## B7Z6Q5, Beta-galactosidase in Homo sapiens

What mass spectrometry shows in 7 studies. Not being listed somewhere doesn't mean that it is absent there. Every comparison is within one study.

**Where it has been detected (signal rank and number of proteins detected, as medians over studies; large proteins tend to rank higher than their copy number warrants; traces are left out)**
- coronary artery smooth muscle cells	#620 of 3600 (2 studies, 440 to 800)
- liver microtissues	#460 of 1300 (1 study)
- craniopharyngioma	#1200 of 5300 (1 study)
- hTERT-BJ-5ta fibroblasts	#1200 of 2300 (1 study)
- T2 cells	#1900 of 4700 (1 study)

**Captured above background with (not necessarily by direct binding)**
- TLR7 probe vs IgG control — streptavidin pull-downs of cell-surface proximity-labelled human MEL562 melanoma cells — 10-fold (n=3)